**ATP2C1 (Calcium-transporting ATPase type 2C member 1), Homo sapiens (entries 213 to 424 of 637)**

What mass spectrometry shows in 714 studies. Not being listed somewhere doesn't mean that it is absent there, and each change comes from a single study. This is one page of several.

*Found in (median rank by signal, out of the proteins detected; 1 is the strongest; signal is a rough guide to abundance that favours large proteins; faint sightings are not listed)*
BxPC-3 cells [rank 2000 of 3400 (2 studies)]
amniotic fluid cells [rank 1800 of 2700 (1 study)]
A673 cells [rank 2600 of 5900 (2 studies, 2000 to 3300)]
esophagus [rank 2700 of 6000 (1 study)]
HUVEC [rank 2700 of 6300 (6 studies, 1100 to 4400)]
T24 cells [rank 3000 of 7700 (2 studies, 1900 to 4200)]
A549-ACE2 cells [rank 2700 of 6300 (1 study)]
T47D cells [rank 2600 of 5900 (3 studies, 2500 to 4100)]
SK-MEL-147 cells [rank 3100 of 8000 (1 study)]
giant cell tumor of bone cells [rank 2900 of 7000 (1 study)]
451Lu cells [rank 2200 of 4000 (1 study)]
white matter [rank 2900 of 6900 (1 study)]
cerebral organoids [rank 2900 of 6800 (5 studies, 1600 to 3600)]
Flp-In T-REx 293 cells [rank 3200 of 8300 (1 study)]
HCT116 cells [rank 2800 of 6700 (16 studies, middle half 2500 to 3200)]
MelJuSo cells [rank 2800 of 6700 (1 study)]
glioblastoma stem cells [rank 1900 of 2900 (2 studies, 1500 to 2300)]
HPNE cells [rank 2500 of 4900 (1 study)]
OKF6/TERT1 cells [rank 2200 of 4100 (1 study)]
cerebral cortex [rank 2700 of 6200 (2 studies, 2200 to 3300)]
monocyte-derived macrophages [rank 2700 of 5700 (6 studies, 650 to 3000)]
HBEC3-KT cells [rank 2400 of 4600 (1 study)]
mammary xenograft tumor (Homo sapiens with Mus musculus) [rank 3200 of 8100 (1 study)]
NCI-H838 cells [rank 2000 of 3100 (1 study)]
H1299 cells [rank 3100 of 7500 (2 studies, 2700 to 3400)]
SCC13 cells [rank 2300 of 4400 (1 study)]
PANC-1 cells [rank 3000 of 7200 (4 studies, 1900 to 3700)]
KMS-34 cells [rank 2400 of 4700 (1 study)]
SW480 cells [rank 3200 of 8200 (4 studies, 1600 to 5400)]
embryoid bodies [rank 3000 of 7200 (1 study)]
pericytes (Homo sapiens with Severe acute respiratory syndrome coronavirus 2) [rank 2900 of 6500 (1 study)]
pericytes (Homo sapiens with Human immunodeficiency virus 1 with Severe acute respiratory syndrome coronavirus 2) [rank 2900 of 6500 (1 study)]
GAMG cells [rank 3000 of 7000 (2 studies, 2800 to 3200)]
hippocampal graft (Homo sapiens with Mus musculus) [rank 3100 of 7600 (1 study)]
Capan-2 cells [rank 2500 of 4900 (1 study)]
PSN1 cells [rank 3400 of 8900 (1 study)]
OMM2.3 cells [rank 2100 of 3300 (1 study)]
frontal cortex [rank 2200 of 3700 (3 studies, 1300 to 2200)]
skin tumor [rank 2900 of 6500 (1 study)]
A549-ACE2 cells (Homo sapiens with Severe acute respiratory syndrome coronavirus 2) [rank 2900 of 6300 (1 study)]
KGN cells [rank 2300 of 4100 (3 studies, 1800 to 2800)]
induced pluripotent stem cells [rank 3200 of 7700 (14 studies, middle half 2200 to 4100)]
CuFi-5 cells [rank 2200 of 3700 (1 study)]
lentoid bodies [rank 3400 of 8700 (1 study)]
SaOS-2 cells [rank 3000 of 7000 (1 study)]
HFFF-TERT fibroblasts (Homo sapiens with Vaccinia virus) [rank 3000 of 6900 (2 studies, 2100 to 4000)]
MDA-MB-231 cells [rank 2700 of 5700 (19 studies, middle half 2000 to 3100)]
KCNR cells [rank 3400 of 8700 (1 study)]
kidney cortex [rank 2900 of 6200 (1 study)]
LS174T cells [rank 2900 of 6000 (1 study)]
MCF-7 cells [rank 3100 of 7000 (14 studies, middle half 2600 to 3500)]
HT-29 cells [rank 3200 of 7500 (5 studies, 1600 to 4400)]
LNCaP AI cells [rank 3000 of 6700 (1 study)]
SW1463 cells [rank 3400 of 8600 (1 study)]
pancreatic duct-like organoids [rank 2700 of 5200 (2 studies, 2500 to 2800)]
RPE1 cells [rank 2600 of 5100 (2 studies, 2100 to 3200)]
RPMI-8226 cells [rank 2900 of 6200 (2 studies, 2600 to 3200)]
neutrophils [rank 2000 of 2900 (1 study)]
perirhinal cortex [rank 2600 of 4900 (1 study)]
SK-N-BE(2)-C cells [rank 2500 of 4700 (1 study)]
ovarian carcinoma [rank 2500 of 4400 (1 study)]
H460 cells [rank 3000 of 6500 (1 study)]
glioma stem cells [rank 3200 of 7000 (3 studies, 810 to 5000)]
cholangiocytes [rank 3300 of 7500 (1 study)]
T cells [rank 2400 of 4200 (2 studies, 2100 to 2800)]
colon organoids [rank 2800 of 5400 (2 studies, 1600 to 4000)]
DKFZ-BT40 cells [rank 2800 of 5600 (1 study)]
organotypic epidermis [rank 3100 of 6700 (1 study)]
neural progenitor cells [rank 2700 of 4900 (2 studies, 1200 to 4100)]
osteosarcoma cells [rank 3200 of 7100 (1 study)]
urothelial tumor cells [rank 2300 of 3700 (1 study)]
mature monocyte-derived dendritic cells (Homo sapiens with human herpesvirus 1) [rank 2300 of 3800 (1 study)]
BLM cells [rank 3300 of 7700 (1 study)]
colorectal tumor [rank 3800 of 10000 (1 study)]
MM.1S cells [rank 3000 of 6100 (6 studies, 1600 to 3700)]
UM-UC-3 cells [rank 2800 of 5200 (1 study)]
NT2-D1 cells [rank 2700 of 4800 (1 study)]
H1975 cells [rank 2100 of 3000 (1 study)]
iPSC-derived dopaminergic neurons [rank 3600 of 8800 (1 study)]
ECRF24 cells [rank 2200 of 3300 (1 study)]
A549 cells (Homo sapiens with Influenza A virus) [rank 3600 of 8600 (3 studies, 1300 to 4300)]
CA1 region of hippocampus [rank 2800 of 5300 (1 study)]
iPSC-derived cardiomyocytes [rank 3100 of 6400 (4 studies, 2500 to 3800)]
Mast97 cells [rank 3600 of 8700 (1 study)]
cultured breast cell line [rank 3200 of 6900 (1 study)]
MAST109 cells [rank 3600 of 8700 (1 study)]
MDA-MB-468 cells [rank 3200 of 6700 (3 studies, 3000 to 3400)]
A375 cells [rank 3100 of 6400 (8 studies, middle half 2400 to 3600)]
LNCaP cells [rank 3000 of 6000 (7 studies, 1300 to 3500)]
cultured adipocytes [rank 3000 of 6000 (1 study)]
olfactory mucosa [rank 2200 of 3300 (1 study)]
temporal cortex [rank 2700 of 4800 (2 studies, 2500 to 2900)]
WM239A cells [rank 3300 of 7200 (1 study)]
skin organoid epidermis [rank 3300 of 7100 (1 study)]
urothelial tumoroids [rank 2400 of 3800 (1 study)]
LPS141 cells [rank 3200 of 6600 (1 study)]
HAP1 cells [rank 3400 of 7200 (7 studies, 980 to 4200)]
LM3 cells [rank 2900 of 5300 (1 study)]
lymphoma cell lines [rank 3800 of 9100 (1 study)]
blood outgrowth endothelial cells [rank 3600 of 8300 (1 study)]
dermal microvascular endothelial cells [rank 3300 of 6700 (2 studies, 1800 to 4700)]
MIA PaCa-2 cells [rank 3200 of 6500 (6 studies, 1700 to 4500)]
HEK293A cells [rank 2700 of 4400 (1 study)]
PC-3 cells [rank 3500 of 7500 (5 studies, 1900 to 4800)]
HMy2.C1R cells [rank 3500 of 7700 (1 study)]
N/TERT keratinocytes [rank 2800 of 4700 (1 study)]
U2OS cells [rank 3500 of 7400 (9 studies, middle half 3100 to 4100)]
cortical organoids [rank 2800 of 4900 (3 studies, 2700 to 2900)]
mature monocyte-derived dendritic cells (Homo sapiens with human herpesvirus 2) [rank 2500 of 3800 (1 study)]
enteroids [rank 3200 of 6300 (1 study)]
Jurkat cells [rank 3500 of 7500 (9 studies, middle half 3000 to 4200)]
peripheral blood leukemia cells [rank 3100 of 5800 (1 study)]
ovarian tumor [rank 3500 of 7300 (3 studies, 2600 to 3600)]
SiHa cells (Homo sapiens with Human papillomavirus type 16) [rank 2500 of 3900 (1 study)]
SUM159PT cells [rank 3200 of 6000 (4 studies, 2200 to 3900)]
AC16 cells [rank 3300 of 6500 (2 studies, 3000 to 3500)]
SK-BR-3 cells [rank 3000 of 5600 (1 study)]
brain [rank 2800 of 4700 (3 studies, 410 to 3500)]
SH-SY5Y cells [rank 3600 of 8000 (10 studies, middle half 3200 to 4000)]
coronary artery endothelial cells [rank 2800 of 4800 (1 study)]
HEK293 cells [rank 3600 of 7600 (20 studies, middle half 3100 to 4400)]
HepG2 cells [rank 3600 of 7700 (13 studies, middle half 3100 to 4800)]
MUTZ-3 cells [rank 2600 of 4200 (1 study)]
bronchial epithelial cells [rank 2800 of 4600 (2 studies, 1800 to 3800)]
CD4+ T cells [rank 3600 of 7700 (2 studies, 2200 to 5000)]
coronary artery smooth muscle cells [rank 2500 of 3800 (1 study)]
WaGa cells (Homo sapiens with Merkel cell polyomavirus) [rank 2700 of 4200 (1 study)]
hippocampus [rank 2700 of 4200 (3 studies, 2500 to 2800)]
liver endothelial cells [rank 3800 of 8400 (1 study)]
bone marrow stromal stem cells [rank 2500 of 3700 (1 study)]
DU145 cells [rank 3300 of 6200 (2 studies, 2700 to 3800)]
RPTEC/TERT1 cells [rank 2600 of 4000 (1 study)]
MCF10A cells [rank 3400 of 6800 (6 studies, 1900 to 4500)]
A549 cells [rank 3600 of 7400 (16 studies, middle half 3100 to 3800)]
pancreas [rank 3300 of 6200 (1 study)]
colon goblet cells [rank 3500 of 6800 (1 study)]
SK-OV-3 cells [rank 3000 of 4800 (1 study)]
MDA-MB-231-LM2 cells [rank 3200 of 5600 (1 study)]
cardiac endothelial cells [rank 3900 of 8400 (1 study)]
neural stem cells [rank 3900 of 8400 (2 studies, 3200 to 4600)]
OE33 cells [rank 2900 of 4600 (2 studies, 2500 to 3300)]
kidney [rank 3400 of 6400 (1 study)]
Ewing sarcoma xenograft tumors (Homo sapiens with Mus musculus) [rank 3200 of 5600 (1 study)]
NCI-H292 cells [rank 3300 of 6000 (1 study)]
THP-1 cells [rank 3200 of 5500 (4 studies, 2300 to 4200)]
monocyte-derived mature dendritic cells (Homo sapiens with Human alphaherpesvirus 2) [rank 2700 of 3800 (1 study)]
SW620 cells [rank 3700 of 7200 (2 studies, 3100 to 4300)]
MEL202 R625G-DEG cells [rank 3800 of 7900 (1 study)]
RCC4 cells [rank 3400 of 6300 (1 study)]
AsPC-1 cells [rank 3600 of 6700 (1 study)]
KM12C cells [rank 3600 of 6800 (1 study)]
SK-MEL-2 cells [rank 3500 of 6600 (1 study)]
H9 embryonic stem cells [rank 3000 of 4600 (1 study)]
BT40 cells [rank 3000 of 4600 (1 study)]
SNU-C5 cells (Homo sapiens with Escherichia coli) [rank 4200 of 9100 (1 study)]
MOLM-13 cells [rank 3600 of 6600 (2 studies, 2100 to 5100)]
AGS cells [rank 3200 of 5300 (3 studies, 2900 to 3300)]
lung tumor [rank 3600 of 6600 (3 studies, 1800 to 3600)]
aortic endothelial cells [rank 4100 of 8600 (1 study)]
lung endothelial cells [rank 4100 of 8500 (1 study)]
HPAF-II cells [rank 3100 of 4900 (1 study)]
SNU-C5 cells [rank 4000 of 8000 (1 study)]
MV4-11 cells [rank 4000 of 8100 (2 studies, 3500 to 4500)]
dermal lymphatic endothelial cells [rank 3000 of 4600 (1 study)]
synovial fibroblasts [rank 3500 of 6000 (1 study)]
OPM-2 cells [rank 4000 of 8100 (1 study)]
colon mucosa [rank 3000 of 4600 (2 studies, 2900 to 3200)]
neurons [rank 3400 of 5800 (1 study)]
aortic smooth muscle cells [rank 3300 of 5300 (1 study)]
LP-1 cells [rank 4100 of 8100 (1 study)]
microglia [rank 3900 of 7200 (1 study)]
brain microvascular endothelial cells [rank 3700 of 6500 (2 studies)]
iPSC-derived midbrain progenitor cells [rank 3700 of 6700 (1 study)]
ERα-CALUX cells [rank 3100 of 4700 (1 study)]
MD55A3 cells [rank 4000 of 7700 (1 study)]
BT-474 cells [rank 3600 of 6100 (3 studies, 2600 to 4300)]
kidney tubulointerstitium [rank 3800 of 6800 (1 study)]
iPSC-derived cardiac cells [rank 3800 of 6800 (1 study)]
colon [rank 3500 of 5600 (2 studies, 2400 to 4500)]
CD4+ CAR-T cells [rank 3300 of 5100 (1 study)]
bone marrow mesenchymal stromal cells [rank 3500 of 5800 (1 study)]
EGI-1 cells [rank 3500 of 5800 (1 study)]
K562 cells [rank 4000 of 7400 (8 studies, middle half 3100 to 4500)]
brain endothelial cells [rank 4300 of 8500 (1 study)]
SW1990 cells [rank 3900 of 7000 (1 study)]
endothelial colony forming cells [rank 4300 of 8300 (1 study)]
A549 cells (Homo sapiens with Human adenovirus C serotype 5) [rank 3500 of 5600 (1 study)]
double-positive cells [rank 3600 of 5800 (1 study)]
kidney endothelial cells [rank 4300 of 8500 (1 study)]
HL-60 cells [rank 3600 of 5800 (2 studies, 3500 to 3600)]
KG-1a cells [rank 3600 of 6000 (1 study)]
Panc 10.05 cells [rank 3500 of 5500 (1 study)]
PLB-985 cells [rank 3600 of 5900 (1 study)]
HUVEC-CS cells [rank 3700 of 5900 (1 study)]
patient-derived tumoroids [rank 3900 of 6600 (1 study)]
head and neck squamous cell carcinoma tumor [rank 4600 of 9200 (1 study)]
HEK293T cells [rank 4100 of 7300 (17 studies, middle half 3400 to 4700)]
CaOV3 cells [rank 3400 of 5000 (1 study)]
Kasumi-1 cells [rank 3700 of 5900 (1 study)]
A549-ACE2 cells (Homo sapiens with Severe acute respiratory syndrome-related coronavirus) [rank 3300 of 4800 (1 study)]
NB4 cells [rank 3700 of 6000 (1 study)]
A375R cells [rank 3600 of 5600 (1 study)]
trophoblast stem cells [rank 3500 of 5200 (2 studies, 2800 to 4200)]
bronchial epithelial cells (Homo sapiens with Severe acute respiratory syndrome-related coronavirus) [rank 3600 of 5400 (1 study)]
dentate gyrus [rank 3400 of 4900 (1 study)]
stem cell-derived cerebral organoids [rank 3600 of 5600 (1 study)]
A549 cells (Homo sapiens with Simian adenovirus Y25 with Severe acute respiratory syndrome coronavirus 2) [rank 3900 of 6400 (1 study)]
THP-1 macrophages [rank 3900 of 6300 (2 studies, 3600 to 4100)]
metastatic pancreatic ductal adenocarcinoma tumor [rank 4100 of 7000 (1 study)]
NALM-6 cells [rank 4400 of 8100 (1 study)]
U1 cells (Homo sapiens with Human immunodeficiency virus 1) [rank 3900 of 6400 (1 study)]
bronchial epithelial cells (Homo sapiens with Severe acute respiratory syndrome coronavirus 2) [rank 3600 of 5400 (1 study)]